**plsX, Phosphate acyltransferase in Clostridioides difficile [Q18B41]**

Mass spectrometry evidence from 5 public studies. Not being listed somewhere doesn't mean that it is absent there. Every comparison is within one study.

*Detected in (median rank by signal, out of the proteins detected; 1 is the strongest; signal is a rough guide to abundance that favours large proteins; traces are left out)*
• spores — #300 of 1100 (1 study)
• cultured cells — #680 of 1600 (3 studies, 640 to 910)
• cultured cells (Clostridioides difficile with Agathobacter rectalis) — #910 of 1700 (1 study)

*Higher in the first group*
• spores vs vegetative cells [spores of Clostridioides difficile 630 vs vegetative cells of Clostridioides difficile 630 grown in culture]: 1.9× (n=3)